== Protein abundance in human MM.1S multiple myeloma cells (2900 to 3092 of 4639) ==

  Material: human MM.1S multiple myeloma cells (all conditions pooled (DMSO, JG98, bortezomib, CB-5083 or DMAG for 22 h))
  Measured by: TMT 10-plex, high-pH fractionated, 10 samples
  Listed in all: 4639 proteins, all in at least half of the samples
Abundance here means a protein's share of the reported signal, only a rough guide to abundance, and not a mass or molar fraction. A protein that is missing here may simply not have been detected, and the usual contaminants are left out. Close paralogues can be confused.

VPS33A [Q96AX1]: 45 ppm; EIF2AK3 [Q9NZJ5]: 45 ppm; TMEM161A [Q9NX61]: 45 ppm; FRYL [O94915]: 45 ppm; MAP7D3 [Q8IWC1]: 45 ppm; KHDC4 [Q7Z7F0]: 45 ppm; AFTPH [Q6ULP2]: 45 ppm; ADISSP [Q9GZN8]: 45 ppm; MKRN2 [Q9H000]: 45 ppm; HMGCS1 [Q01581]: 45 ppm; RUSF1 [Q96GQ5]: 44 ppm; EXOC8 [Q8IYI6]: 44 ppm; C5orf24 [Q7Z6I8]: 44 ppm; TARS3 [A2RTX5]: 44 ppm; ZNF24 [P17028]: 44 ppm; SDHAF2 [Q9NX18]: 44 ppm; PPP1R14B [Q96C90]: 44 ppm; VPS16 [Q9H269]: 44 ppm; BST2 [Q10589]: 44 ppm; TUBGCP2 [Q9BSJ2]: 44 ppm; EGLN1 [Q9GZT9]: 44 ppm; NUBP1 [P53384]: 44 ppm.
MARK2 [Q7KZI7]: 44 ppm; STX6 [O43752]: 44 ppm; SNTB1 [Q13884]: 44 ppm; BCL2L13 [Q9BXK5]: 44 ppm; MAP4K1 [Q92918]: 44 ppm; CHMP1A [Q9HD42]: 44 ppm; NUP37 [Q8NFH4]: 44 ppm; HSP90AB2P [Q58FF8]: 44 ppm; RABIF [P47224]: 44 ppm; PPP4C [P60510]: 44 ppm; RIOK2 [Q9BVS4]: 44 ppm; RNF113A [O15541]: 44 ppm; FGFR1OP2 [Q9NVK5]: 44 ppm; IDI1 [Q13907]: 44 ppm; BCL2L1 [Q07817]: 44 ppm; SPTLC1 [O15269]: 44 ppm; EXOC7 [Q9UPT5]: 44 ppm; FGD3 [Q5JSP0]: 44 ppm; DOHH [Q9BU89]: 44 ppm; AK1 [P00568]: 44 ppm; WTAP [Q15007]: 43 ppm; EML2 [O95834]: 43 ppm.
NARS2 [Q96I59]: 43 ppm; WNK1 [Q9H4A3]: 43 ppm; NSUN4 [Q96CB9]: 43 ppm; SS18L2 [Q9UHA2]: 43 ppm; INTS12 [Q96CB8]: 43 ppm; AAMP [Q13685]: 43 ppm; SFSWAP [Q12872]: 43 ppm; ZNF787 [Q6DD87]: 43 ppm; LENG8 [Q96PV6]: 43 ppm; LIN7C [Q9NUP9]: 43 ppm; SEC61G [P60059]: 43 ppm; CCDC43 [Q96MW1]: 43 ppm; SCAF1 [Q9H7N4]: 43 ppm; KIAA1143 [Q96AT1]: 43 ppm; ZC3HC1 [Q86WB0]: 43 ppm; PPP4R3B [Q5MIZ7]: 43 ppm; RBM27 [Q9P2N5]: 43 ppm; EXOSC5 [Q9NQT4]: 43 ppm; CDC123 [O75794]: 43 ppm; MAP7D1 [Q3KQU3]: 43 ppm; NELFCD [Q8IXH7]: 43 ppm; TPPP [O94811]: 43 ppm.
MRPL33 [O75394]: 43 ppm; SH3KBP1 [Q96B97]: 43 ppm; PREPL [Q4J6C6]: 43 ppm; PRPS2 [P11908]: 43 ppm; DPM3 [Q9P2X0]: 43 ppm; NFX1 [Q12986]: 43 ppm; PLOD2 [O00469]: 43 ppm; ARPP19 [P56211]: 43 ppm; STUB1 [Q9UNE7]: 43 ppm; RAB30 [Q15771]: 43 ppm; SZRD1 [Q7Z422]: 42 ppm; IRF5 [Q13568]: 42 ppm; GOLPH3L [Q9H4A5]: 42 ppm; GFER [P55789]: 42 ppm; EDEM3 [Q9BZQ6]: 42 ppm; ISY1 [Q9ULR0]: 42 ppm; RAF1 [P04049]: 42 ppm; ZMAT2 [Q96NC0]: 42 ppm; EXOC2 [Q96KP1]: 42 ppm; TRIM21 [P19474]: 42 ppm; CDK2 [P24941]: 42 ppm; BAZ2A [Q9UIF9]: 42 ppm.
SMS [P52788]: 42 ppm; NUDT4 [Q9NZJ9]: 42 ppm; MLF2 [Q15773]: 42 ppm; CPSF2 [Q9P2I0]: 42 ppm; STBD1 [O95210]: 42 ppm; SRA1 [Q9HD15]: 42 ppm; ZC3H4 [Q9UPT8]: 42 ppm; MRPS17 [Q9Y2R5]: 42 ppm; SYNE1 [Q8NF91]: 42 ppm; PPOX [P50336]: 42 ppm; RPUSD3 [Q6P087]: 42 ppm; ZFYVE19 [Q96K21]: 42 ppm; ZYX [Q15942]: 42 ppm; MORF4L1 [Q9UBU8]: 42 ppm; ZNF598 [Q86UK7]: 42 ppm; APOOL [Q6UXV4]: 42 ppm; INTS7 [Q9NVH2]: 42 ppm; VPS18 [Q9P253]: 42 ppm; FAM91A1 [Q658Y4]: 41 ppm; COQ7 [Q99807]: 41 ppm; RDH11 [Q8TC12]: 41 ppm; DDX41 [Q9UJV9]: 41 ppm.
ATF1 [P18846]: 41 ppm; CCDC22 [O60826]: 41 ppm; CDC40 [O60508]: 41 ppm; EVL [Q9UI08]: 41 ppm; GPATCH8 [Q9UKJ3]: 41 ppm; ECD [O95905]: 41 ppm; ZGPAT [Q8N5A5]: 41 ppm; KPNA4 [O00629]: 41 ppm; DNAJC21 [Q5F1R6]: 41 ppm; KTI12 [Q96EK9]: 41 ppm; CDK2AP1/CDK2AP2 [O14519]: 41 ppm; FTO [Q9C0B1]: 41 ppm; CEP131 [Q9UPN4]: 41 ppm; TMEM209 [Q96SK2]: 41 ppm; TYMS [P04818]: 41 ppm; EMC10 [Q5UCC4]: 41 ppm; MAVS [Q7Z434]: 41 ppm; TCEAL4 [Q96EI5]: 41 ppm; DCTD [P32321]: 41 ppm; MAP1S [Q66K74]: 41 ppm; ERAL1 [O75616]: 41 ppm; CYB5R4 [Q7L1T6]: 41 ppm.
SFXN3 [Q9BWM7]: 41 ppm; ACOX1 [Q15067]: 41 ppm; TPP1 [O14773]: 40 ppm; PLOD1 [Q02809]: 40 ppm; UBE4A [Q14139]: 40 ppm; RUNX3 [Q13761]: 40 ppm; PLXNB2 [O15031]: 40 ppm; RBM6 [P78332]: 40 ppm; CNOT3 [O75175]: 40 ppm; GPC4 [O75487]: 40 ppm; MICU1 [Q9BPX6]: 40 ppm; SLC25A15 [Q9Y619]: 40 ppm; FAM32A [Q9Y421]: 40 ppm; MAP2K7 [O14733]: 40 ppm; MAEA [Q7L5Y9]: 40 ppm; TSR3 [Q9UJK0]: 40 ppm; HAX1 [O00165]: 40 ppm; CNOT11 [Q9UKZ1]: 40 ppm; ETHE1 [O95571]: 40 ppm; TOMM6 [Q96B49]: 40 ppm; LAMTOR5 [O43504]: 40 ppm; CSTF2T [Q9H0L4]: 40 ppm.
DCTN3 [O75935]: 40 ppm; MRPL10 [Q7Z7H8]: 40 ppm; HARS2 [P49590]: 40 ppm; STAP1 [Q9ULZ2]: 40 ppm; PACSIN2 [Q9UNF0]: 40 ppm; GMEB1 [Q9Y692]: 40 ppm; AKAP17A [Q02040]: 39 ppm; IPO4 [Q8TEX9]: 39 ppm; CENPH [Q9H3R5]: 39 ppm; PLEKHA7 [Q6IQ23]: 39 ppm; RANBP10 [Q6VN20]: 39 ppm; LPCAT1 [Q8NF37]: 39 ppm; EPB41L2 [O43491]: 39 ppm; MRPL34 [Q9BQ48]: 39 ppm; ZC3H13 [Q5T200]: 39 ppm; MRPL14 [Q6P1L8]: 39 ppm; MRPL28 [Q13084]: 39 ppm; PTCD1 [O75127]: 39 ppm; DDX31 [Q9H8H2]: 39 ppm; TRABD [Q9H4I3]: 39 ppm; TRUB1 [Q8WWH5]: 39 ppm; SLC25A13 [Q9UJS0]: 39 ppm.
TIMM21 [Q9BVV7]: 39 ppm; ARHGEF7 [Q14155]: 39 ppm; ERLIN1 [O75477]: 39 ppm; ST3GAL1 [Q11201]: 39 ppm; MMAB [Q96EY8]: 39 ppm; GSDMD [P57764]: 39 ppm; CTDSPL2 [Q05D32]: 39 ppm; ATP2B1 [P20020]: 39 ppm; TAF9 [Q16594]: 39 ppm; WIZ [O95785]: 39 ppm; ZBP1 [Q9H171]: 39 ppm; UPF3B [Q9BZI7]: 39 ppm; SKIC2 [Q15477]: 38 ppm; FAR1 [Q8WVX9]: 38 ppm; GEMIN6 [Q8WXD5]: 38 ppm; CSTF1 [Q05048]: 38 ppm; KLF16 [Q9BXK1]: 38 ppm.